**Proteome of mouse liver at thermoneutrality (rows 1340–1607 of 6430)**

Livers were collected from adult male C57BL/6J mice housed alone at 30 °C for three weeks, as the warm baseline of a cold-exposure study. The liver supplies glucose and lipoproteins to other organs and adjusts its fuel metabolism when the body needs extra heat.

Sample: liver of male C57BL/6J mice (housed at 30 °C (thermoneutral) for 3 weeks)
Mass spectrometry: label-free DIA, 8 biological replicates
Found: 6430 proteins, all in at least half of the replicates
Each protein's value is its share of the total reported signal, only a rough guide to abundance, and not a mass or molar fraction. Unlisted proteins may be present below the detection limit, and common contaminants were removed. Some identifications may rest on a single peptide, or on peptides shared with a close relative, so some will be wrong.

rank,symbol,protein_name,share (ppm),found_in
1340,Trim28,Transcription intermediary factor 1-beta,69,8/8
1341,Elavl1,ELAV-like protein 1,69,8/8
1342,Rars1,"Arginine--tRNA ligase, cytoplasmic",69,8/8
1343,Lgals3bp,Galectin-3-binding protein,69,8/8
1344,Dynlrb1,Dynein light chain roadblock-type 1,69,8/8
1345,Cr1l,Complement component receptor 1-like protein,69,8/8
1346,Cope,Coatomer subunit epsilon,69,8/8
1347,Iars1,"Isoleucine--tRNA ligase, cytoplasmic",69,8/8
1348,Fetub,Fetuin-B,69,8/8
1349,Pts,6-pyruvoyl tetrahydrobiopterin synthase,68,8/8
1350,Pafah1b2,Platelet-activating factor acetylhydrolase IB subunit alpha2,68,8/8
1351,RTRAF,"RNA transcription, translation and transport factor protein",68,8/8
1352,Pdcd4,Programmed cell death protein 4,68,8/8
1353,U2af2,Splicing factor U2AF 65 kDa subunit,68,8/8
1354,Ctnna1,Catenin alpha-1,68,8/8
1355,Hykk,Hydroxylysine kinase,68,8/8
1356,Tubb4a,Tubulin beta-4A chain,68,7/8
1357,Ctsf,Cathepsin F,68,8/8
1358,Cbr4,3-oxoacyl-[acyl-carrier-protein] reductase,68,8/8
1359,Nap1l1,Nucleosome assembly protein 1-like 1,67,8/8
1360,Sgk2,Serine/threonine-protein kinase Sgk2,67,8/8
1361,Gorasp2,Golgi reassembly-stacking protein 2,67,8/8
1362,Ddb1,DNA damage-binding protein 1,67,8/8
1363,Dkc1,H/ACA ribonucleoprotein complex subunit DKC1,67,8/8
1364,Kpnb1,Importin subunit beta-1,67,8/8
1365,Alcam,CD166 antigen,67,8/8
1366,Mpc1,Mitochondrial pyruvate carrier 1,66,8/8
1367,Atp5if1,"ATPase inhibitor, mitochondrial",66,8/8
1368,Lgals1,Galectin-1,66,8/8
1369,Fxn,"Frataxin, mitochondrial",66,8/8
1370,Lrp1,Prolow-density lipoprotein receptor-related protein 1,66,8/8
1371,Recql5,ATP-dependent DNA helicase Q5,66,8/8
1372,Nt5c,"5'(3')-deoxyribonucleotidase, cytosolic type",66,8/8
1373,Pmpca,Mitochondrial-processing peptidase subunit alpha,66,8/8
1374,Nolc1,Nucleolar and coiled-body phosphoprotein 1,66,8/8
1375,Tmem19,Transmembrane protein 19,66,8/8
1376,Timm17b,Mitochondrial import inner membrane translocase subunit Tim17-B,66,8/8
1377,Gusb,Beta-glucuronidase,66,8/8
1378,Ppp1r7,Protein phosphatase 1 regulatory subunit 7,65,8/8
1379,Rps24,Small ribosomal subunit protein eS24,65,8/8
1380,Sdf2l1,Stromal cell-derived factor 2-like protein 1,65,8/8
1381,Pex11a,Peroxisomal membrane protein 11A,65,8/8
1382,Rhob/Rhoc/Rhoa,Rho-related GTP-binding protein RhoB,65,8/8
1383,Ctsh,Pro-cathepsin H,65,8/8
1384,M6pr,Cation-dependent mannose-6-phosphate receptor,65,8/8
1385,Elovl5,Very long chain fatty acid elongase 5,65,8/8
1386,Tdo2,"Tryptophan 2,3-dioxygenase",65,8/8
1387,Rtcb,RNA-splicing ligase RtcB homolog,65,8/8
1388,Gnb2,Guanine nucleotide-binding protein G(I)/G(S)/G(T) subunit beta-2,65,8/8
1389,Pex14,Peroxisomal membrane protein PEX14,65,8/8
1390,Acy1,Aminoacylase-1,65,8/8
1391,Rps29,Small ribosomal subunit protein uS14,64,8/8
1392,Vat1,Synaptic vesicle membrane protein VAT-1 homolog,64,8/8
1393,Sec24a,Protein transport protein Sec24A,64,8/8
1394,Ckb,Creatine kinase B-type,64,8/8
1395,Adss2,Adenylosuccinate synthetase isozyme 2,64,8/8
1396,Fads2,Acyl-CoA 6-desaturase,64,8/8
1397,Pdcd5,Programmed cell death protein 5,64,8/8
1398,Rab18,Ras-related protein Rab-18,64,8/8
1399,Nomo1,BOS complex subunit NOMO1,64,8/8
1400,Rer1,Protein RER1,64,8/8
1401,Gars1,Glycine--tRNA ligase,64,8/8
1402,Afdn,Afadin,64,8/8
1403,Man2b1,Lysosomal alpha-mannosidase,63,8/8
1404,Septin7/Septin10,Septin-7,63,8/8
1405,Capns1,Calpain small subunit 1,63,8/8
1406,Czib,CXXC motif containing zinc binding protein,63,8/8
1407,Rpe,Ribulose-phosphate 3-epimerase,63,8/8
1408,Hmbs,Porphobilinogen deaminase,63,8/8
1409,Dhx9,ATP-dependent RNA helicase A,63,8/8
1410,Minar2,Major intrinsically disordered NOTCH2-binding receptor 1-like homolog,63,8/8
1411,Hm13,Signal peptide peptidase,63,8/8
1412,Snx5,Sorting nexin-5,63,8/8
1413,Ube2i,SUMO-conjugating enzyme UBC9,63,8/8
1414,Psmb3,Proteasome subunit beta type-3,63,8/8
1415,Ube3a,Ubiquitin-protein ligase E3A,63,8/8
1416,Bola1,BolA-like protein 1,63,8/8
1417,Eva1a,Protein eva-1 homolog A,63,8/8
1418,Gpd1l,Glycerol-3-phosphate dehydrogenase 1-like protein,63,8/8
1419,Rab5c/Rab5b/Rab5a,Ras-related protein Rab-5C,62,8/8
1420,Tm9sf2,Transmembrane 9 superfamily member 2,62,8/8
1421,Abcc2,ATP-binding cassette sub-family C member 2,62,8/8
1422,Efhd2,EF-hand domain-containing protein D2,62,8/8
1423,Ipo5,Importin-5,62,8/8
1424,Taco1,Translational activator of cytochrome c oxidase 1,62,8/8
1425,Cpq,Carboxypeptidase Q,62,8/8
1426,Myo1b,Unconventional myosin-Ib,62,8/8
1427,Q8WUR0,Protein C19orf12 homolog,61,8/8
1428,Cars1,"Cysteine--tRNA ligase, cytoplasmic",61,8/8
1429,Rbp1,Retinol-binding protein 1,61,8/8
1430,Gfus,GDP-L-fucose synthase,61,8/8
1431,QNG1,Queuosine 5'-phosphate N-glycosylase/hydrolase,61,8/8
1432,Hsdl2,Hydroxysteroid dehydrogenase-like protein 2,61,8/8
1433,Sec13,Protein SEC13 homolog,61,8/8
1434,Uggt1,UDP-glucose:glycoprotein glucosyltransferase 1,61,8/8
1435,Dhcr24,Delta(24)-sterol reductase,61,8/8
1436,Eif5b,Eukaryotic translation initiation factor 5B,61,8/8
1437,G3bp1,Ras GTPase-activating protein-binding protein 1,61,8/8
1438,Rbm39,RNA-binding protein 39,61,8/8
1439,Cldn3,Claudin-3,61,8/8
1440,Adh4,All-trans-retinol dehydrogenase [NAD(+)] ADH4,61,8/8
1441,Trmt112,Multifunctional methyltransferase subunit TRM112-like protein,61,8/8
1442,Pitpna/Pitpnb,Phosphatidylinositol transfer protein alpha isoform,61,8/8
1443,Hpgd,15-hydroxyprostaglandin dehydrogenase [NAD(+)],61,8/8
1444,Get3,ATPase GET3,60,8/8
1445,Hmox2,Heme oxygenase 2,60,8/8
1446,Lima1,LIM domain and actin-binding protein 1,60,8/8
1447,Anpep,Aminopeptidase N,60,8/8
1448,Sub1,Activated RNA polymerase II transcriptional coactivator p15,60,8/8
1449,Vps52,Vacuolar protein sorting-associated protein 52 homolog,60,8/8
1450,Tmco1,Calcium load-activated calcium channel,60,8/8
1451,Cd99,CD99 antigen,60,8/8
1452,Ggact,Gamma-glutamylaminecyclotransferase,60,8/8
1453,Kpna4/Kpna3,Importin subunit alpha-3,60,8/8
1454,Tomm7,Mitochondrial import receptor subunit TOM7 homolog,60,8/8
1455,Prpf39,Pre-mRNA-processing factor 39,60,8/8
1456,Nedd4,E3 ubiquitin-protein ligase NEDD4,60,8/8
1457,Ap1g1,AP-1 complex subunit gamma-1,60,8/8
1458,Q8VE95,UPF0598 protein C8orf82 homolog,60,8/8
1459,Tmed4,Transmembrane emp24 domain-containing protein 4,60,8/8
1460,Ubxn1,UBX domain-containing protein 1,59,8/8
1461,Rbbp4/Rbbp7,Histone-binding protein RBBP4,59,8/8
1462,Acot12,Acetyl-coenzyme A thioesterase,59,8/8
1463,Lmnb2,Lamin-B2,59,8/8
1464,Psmd14,26S proteasome non-ATPase regulatory subunit 14,59,8/8
1465,Eps8l2,Epidermal growth factor receptor kinase substrate 8-like protein 2,59,8/8
1466,Eif3d,Eukaryotic translation initiation factor 3 subunit D,59,8/8
1467,Ndufb9,NADH dehydrogenase [ubiquinone] 1 beta subcomplex subunit 9,59,8/8
1468,Rab5a,Ras-related protein Rab-5A,59,8/8
1469,Apoo,MICOS complex subunit Mic26,59,8/8
1470,S100a1,Protein S100-A1,59,8/8
1471,Hdhd2,Haloacid dehalogenase-like hydrolase domain-containing protein 2,59,8/8
1472,Ank1,Ankyrin-1,59,8/8
1473,Matr3,Matrin-3,59,8/8
1474,Sct,Secretin,59,8/8
1475,Apex1,DNA repair nuclease/redox regulator APEX1,59,8/8
1476,Clic1,Chloride intracellular channel protein 1,59,8/8
1477,Ncln,BOS complex subunit NCLN,59,8/8
1478,Srr,Serine racemase,59,8/8
1479,Actbl2,Beta-actin-like protein 2,59,8/8
1480,Cnn3,Calponin-3,58,8/8
1481,Vps18,Vacuolar protein sorting-associated protein 18 homolog,58,8/8
1482,Plin3,Perilipin-3,58,8/8
1483,Dpp7,Dipeptidyl peptidase 2,58,8/8
1484,Wwc1,Protein KIBRA,58,8/8
1485,Prph/Vim,Peripherin,58,8/8
1486,Fkbp4,Peptidyl-prolyl cis-trans isomerase FKBP4,58,8/8
1487,Tm7sf2,Delta(14)-sterol reductase TM7SF2,58,8/8
1488,Anxa11,Annexin A11,58,8/8
1489,Dctn2,Dynactin subunit 2,58,8/8
1490,Cap1,Adenylyl cyclase-associated protein 1,58,8/8
1491,Ctnnd1,Catenin delta-1,58,8/8
1492,Dera,Deoxyribose-phosphate aldolase,58,8/8
1493,Arpc1b,Actin-related protein 2/3 complex subunit 1B,58,8/8
1494,Sorbs2,Sorbin and SH3 domain-containing protein 2,58,8/8
1495,Cdh2,Cadherin-2,57,8/8
1496,Mtx1,Metaxin-1,57,8/8
1497,Sacs,Sacsin,57,8/8
1498,Hrg,Histidine-rich glycoprotein,57,8/8
1499,Anxa2,Annexin A2,57,8/8
1500,Etf1,Eukaryotic peptide chain release factor subunit 1,57,8/8
1501,Bag3,BAG family molecular chaperone regulator 3,57,8/8
1502,Rdh11,Retinol dehydrogenase 11,57,8/8
1503,Fmo4,Dimethylaniline monooxygenase [N-oxide-forming] 4,57,8/8
1504,Otub1,Ubiquitin thioesterase OTUB1,57,8/8
1505,Slco1a6/Slco1a1,Solute carrier organic anion transporter family member 1A6,57,8/8
1506,Lman2l,VIP36-like protein,57,8/8
1507,Atg3,Ubiquitin-like-conjugating enzyme ATG3,57,8/8
1508,P01878,Ig alpha chain C region,57,8/8
1509,Copg2/Copg1,Coatomer subunit gamma-2,57,8/8
1510,Gda,Guanine deaminase,57,8/8
1511,Hsd3b7,3 beta-hydroxysteroid dehydrogenase type 7,56,8/8
1512,Gpx4,Phospholipid hydroperoxide glutathione peroxidase GPX4,56,8/8
1513,Ctss,Cathepsin S,56,8/8
1514,Sigmar1,Sigma non-opioid intracellular receptor 1,56,8/8
1515,Sec16a,Protein transport protein Sec16A,56,8/8
1516,Abce1,ATP-binding cassette sub-family E member 1,56,8/8
1517,Fkbp8,Peptidyl-prolyl cis-trans isomerase FKBP8,56,8/8
1518,Gfm1,"Elongation factor G, mitochondrial",56,8/8
1519,Ap2a2,AP-2 complex subunit alpha-2,56,8/8
1520,Aprt,Adenine phosphoribosyltransferase,56,8/8
1521,Macf1,"Microtubule-actin cross-linking factor 1, isoforms 1/2/3/4",56,8/8
1522,Nat2,Arylamine N-acetyltransferase 2,56,8/8
1523,Tmem30a,Cell cycle control protein 50A,56,8/8
1524,Srprb,Signal recognition particle receptor subunit beta,55,8/8
1525,Sec63,Translocation protein SEC63 homolog,55,8/8
1526,Mars1,"Methionine--tRNA ligase, cytoplasmic",55,8/8
1527,Stard5,StAR-related lipid transfer protein 5,55,8/8
1528,Arsb,Arylsulfatase B,55,8/8
1529,Tor1aip1,Torsin-1A-interacting protein 1,55,8/8
1530,Soat2,Sterol O-acyltransferase 2,55,8/8
1531,Ppm1b,Protein phosphatase 1B,55,8/8
1532,Tmem135,Transmembrane protein 135,55,8/8
1533,Plg,Plasminogen,55,8/8
1534,Hnrnpl,Heterogeneous nuclear ribonucleoprotein L,55,8/8
1535,Ostc,Oligosaccharyltransferase complex subunit OSTC,55,8/8
1536,Inhca,Inhibitor of carbonic anhydrase,55,8/8
1537,Cse1l,Exportin-2,55,8/8
1538,Rbmxl1/Rbmx,"RNA binding motif protein, X-linked-like-1",55,8/8
1539,Galt,Galactose-1-phosphate uridylyltransferase,55,8/8
1540,Flna,Filamin-A,55,8/8
1541,Abcg2,Broad substrate specificity ATP-binding cassette transporter ABCG2,54,8/8
1542,Cdo1,Cysteine dioxygenase type 1,54,8/8
1543,Rab10/Rab13,Ras-related protein Rab-10,54,8/8
1544,Pacsin2,Protein kinase C and casein kinase substrate in neurons protein 2,54,8/8
1545,Srp54,Signal recognition particle subunit SRP54,54,8/8
1546,Azgp1,Zinc-alpha-2-glycoprotein,54,8/8
1547,Psmd5,26S proteasome non-ATPase regulatory subunit 5,54,8/8
1548,Tmem14c,Transmembrane protein 14C,54,8/8
1549,Cobll1,Cordon-bleu protein-like 1,54,8/8
1550,Ptges2,Prostaglandin E synthase 2,54,8/8
1551,Mydgf,Myeloid-derived growth factor,54,8/8
1552,Sptbn1,"Spectrin beta chain, non-erythrocytic 1",54,8/8
1553,Eppk1,Epiplakin,53,8/8
1554,Phyhd1,Phytanoyl-CoA dioxygenase domain-containing protein 1,53,8/8
1555,Afg2a,ATPase family gene 2 protein homolog A,53,8/8
1556,Ap2b1,AP-2 complex subunit beta,53,8/8
1557,Nop56,Nucleolar protein 56,53,8/8
1558,Eif4e,Eukaryotic translation initiation factor 4E,53,8/8
1559,Sacm1l,Phosphatidylinositol-3-phosphatase SAC1,53,8/8
1560,Ywhah,14-3-3 protein eta,53,8/8
1561,Gstm7,Glutathione S-transferase Mu 7,53,8/8
1562,Slc26a1,Sulfate anion transporter 1,53,8/8
1563,Pdcd6,Programmed cell death protein 6,53,8/8
1564,Tmx1,Thioredoxin-related transmembrane protein 1,53,8/8
1565,Pdxdc1,Pyridoxal-dependent decarboxylase domain-containing protein 1,53,8/8
1566,Crip1,Cysteine-rich protein 1,53,8/8
1567,Capn2,Calpain-2 catalytic subunit,53,8/8
1568,Gnb1/Gnb2,Guanine nucleotide-binding protein G(I)/G(S)/G(T) subunit beta-1,53,8/8
1569,Api5,Apoptosis inhibitor 5,53,8/8
1570,G6pc1,Glucose-6-phosphatase catalytic subunit 1,53,8/8
1571,Stom,Stomatin,53,8/8
1572,Steap4,Metalloreductase STEAP4,53,8/8
1573,Dap,Death-associated protein 1,53,8/8
1574,Gnai2,Guanine nucleotide-binding protein G(i) subunit alpha-2,53,8/8
1575,Prelp,Prolargin,52,8/8
1576,Arpp19,cAMP-regulated phosphoprotein 19,52,8/8
1577,Cfl2,Cofilin-2,52,8/8
1578,Ewsr1,RNA-binding protein EWS,52,8/8
1579,Pafah1b3,Platelet-activating factor acetylhydrolase IB subunit alpha1,52,8/8
1580,Ugt2a1/Ugt2a3,UDP-glucuronosyltransferase 2A1,52,8/8
1581,Ndufa11,NADH dehydrogenase [ubiquinone] 1 alpha subcomplex subunit 11,52,8/8
1582,Prkar2a,cAMP-dependent protein kinase type II-alpha regulatory subunit,52,8/8
1583,Kars1,Lysine--tRNA ligase,52,8/8
1584,Arl8b,ADP-ribosylation factor-like protein 8B,52,8/8
1585,Ifi35,Interferon-induced 35 kDa protein homolog,52,8/8
1586,Hspb8,Heat shock protein beta-8,52,8/8
1587,Man1a1,"Mannosyl-oligosaccharide 1,2-alpha-mannosidase IA",52,8/8
1588,Septin2,Septin-2,52,8/8
1589,Cisd3,"CDGSH iron-sulfur domain-containing protein 3, mitochondrial",52,8/8
1590,Smap2,Stromal membrane-associated protein 2,52,8/8
1591,Cd1d1,Antigen-presenting glycoprotein CD1d1,51,8/8
1592,Spcs2,Signal peptidase complex subunit 2,51,8/8
1593,Atl2,Atlastin-2,51,8/8
1594,Safb/Safb2,Scaffold attachment factor B1,51,8/8
1595,Psmd8,26S proteasome non-ATPase regulatory subunit 8,51,8/8
1596,Hmgn2,Non-histone chromosomal protein HMG-17,51,8/8
1597,Lypla2,Acyl-protein thioesterase 2,51,8/8
1598,Gsdmd,Gasdermin-D,51,8/8
1599,Gmppb,Mannose-1-phosphate guanylyltransferase catalytic subunit beta,51,8/8
1600,Serpinf2,Alpha-2-antiplasmin,51,8/8
1601,Eloc,Elongin-C,51,8/8
1602,Nup98,Nuclear pore complex protein Nup98-Nup96,51,8/8
1603,Cgn,Cingulin,51,8/8
1604,Surf4,Surfeit locus protein 4,51,8/8
1605,Cenpv,Centromere protein V,51,8/8
1606,Sult1b1,Sulfotransferase 1B1,51,8/8
1607,Rtn4ip1,"NAD(P)H oxidoreductase RTN4IP1, mitochondrial",51,8/8